Title: Chlamydomonas reinhardtii Uncharacterized protein (CHLRE_17g705000v5)

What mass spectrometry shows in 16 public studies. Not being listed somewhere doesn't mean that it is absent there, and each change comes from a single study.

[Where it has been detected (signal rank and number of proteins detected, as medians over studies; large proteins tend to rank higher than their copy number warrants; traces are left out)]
• cultured cells — no. 380 of 2800 (14 studies, middle half 280 to 520)

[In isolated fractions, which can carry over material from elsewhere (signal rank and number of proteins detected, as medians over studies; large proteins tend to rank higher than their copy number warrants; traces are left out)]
• cultured cells, membranes — no. 160 of 1800 (1 study)
• cultured cells, thylakoids — no. 350 of 2200 (1 study)